# TOMM7 (Mitochondrial import receptor subunit TOM7 homolog), Sus scrofa [A1XQS2]

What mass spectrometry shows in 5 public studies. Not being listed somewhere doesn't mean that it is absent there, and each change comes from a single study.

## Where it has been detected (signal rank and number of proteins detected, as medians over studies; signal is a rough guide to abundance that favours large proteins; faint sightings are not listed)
* cecum [rank 1700 of 3500 (1 study)]
* heart left ventricle [rank 1900 of 3500 (1 study)]
* pancreatic ductal organoids [rank 3400 of 8300 (1 study)]
* longissimus dorsi muscle [rank 2900 of 5100 (1 study)]
* anterior pituitary cells [rank 4500 of 6400 (1 study)]

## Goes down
* longissimus dorsi muscle of large-body Lijiang pigs; 6 months vs 0 months old, large-body Lijiang pigs: 2.9x (n=3)
* longissimus dorsi muscle of small-body Lijiang pigs; 6 months vs 0 months old, small-body Lijiang pigs: 4.9x (n=3)